LETM1, Mitochondrial proton/calcium exchanger protein in Arabidopsis thaliana [F4J9G6]

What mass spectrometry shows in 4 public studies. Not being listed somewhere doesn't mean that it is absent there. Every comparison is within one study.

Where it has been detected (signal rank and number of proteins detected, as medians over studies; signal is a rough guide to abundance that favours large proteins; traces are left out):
- mature pollen — rank 460 of 3700 (1 study)
- seed — rank 2700 of 7800 (1 study)

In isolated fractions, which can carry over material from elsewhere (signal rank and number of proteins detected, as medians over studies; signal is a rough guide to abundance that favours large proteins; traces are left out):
- seed, polysomes — rank 1900 of 6400 (1 study)

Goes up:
- whole Arabidopsis thaliana plants | var1-1 mutant vs wild type, under cold stress at 12 °C | 5x (n=3)